Macaca mulatta TXN (Thioredoxin)

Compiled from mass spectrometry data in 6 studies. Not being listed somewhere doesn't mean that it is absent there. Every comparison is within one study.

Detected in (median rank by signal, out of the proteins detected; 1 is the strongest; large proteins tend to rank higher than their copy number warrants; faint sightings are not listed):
- duodenum	rank 39 of 5900 (1 study)
- stomach	rank 79 of 6600 (1 study)
- cecum	rank 100 of 6500 (1 study)
- fallopian tube	rank 100 of 6400 (1 study)
- facial skin	rank 78 of 3400 (1 study)
- thyroid gland	rank 110 of 5000 (1 study)
- adrenal gland	rank 130 of 7100 (1 study)
- ileocecum	rank 120 of 5300 (1 study)
- spleen	rank 170 of 6400 (1 study)
- pancreas	rank 150 of 5300 (1 study)
- lung	rank 170 of 6200 (1 study)
- skin of back	rank 170 of 5300 (1 study)
- hippocampus	rank 180 of 5800 (1 study)
- aortic arch	rank 180 of 4800 (1 study)
- frontal pole	rank 230 of 6000 (1 study)
- supramarginal gyrus	rank 250 of 6200 (1 study)
- carotid artery	rank 220 of 4500 (1 study)
- uterus	rank 230 of 4800 (1 study)
- femoral artery	rank 200 of 3500 (1 study)
- hypothalamus	rank 350 of 6100 (1 study)
- ovary	rank 310 of 4400 (1 study)
- pituitary gland	rank 410 of 7200 (1 study)
- superior temporal gyrus	rank 380 of 6000 (1 study)
- dorsolateral prefrontal cortex	rank 170 of 1100 (1 study)
- thymus	rank 450 of 6800 (1 study)
- entorhinal cortex	rank 210 of 1300 (1 study)
- kidney	rank 520 of 5900 (1 study)
- heart	rank 400 of 3300 (1 study)
- skeletal muscle	rank 340 of 2000 (1 study)
- primary visual cortex	rank 300 of 1200 (1 study)
- femoral vein	rank 590 of 3300 (1 study)
- seminal plasma	rank 420 of 1600 (1 study)
- liver	rank 820 of 4900 (1 study)
- cerebrospinal fluid	rank 320 of 750 (1 study)

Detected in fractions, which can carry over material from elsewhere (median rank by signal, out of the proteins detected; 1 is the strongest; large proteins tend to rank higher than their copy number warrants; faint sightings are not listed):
- prefrontal cortex, heat-stable fraction	rank 180 of 1200 (1 study)
- amniotic fluid, depleted of abundant proteins	rank 190 of 1300 (1 study)

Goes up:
- gestation day 110 vs day 85 [albumin-depleted amniotic fluid from pregnant rhesus macaques]: 1.4× (n=7)
- gestation day 135 vs day 85 [albumin-depleted amniotic fluid from pregnant rhesus macaques]: 1.9× (n=7)
- elderly (23-27 years) vs juvenile (3 years) [ovary of female rhesus macaques]: 1.9× (n=4)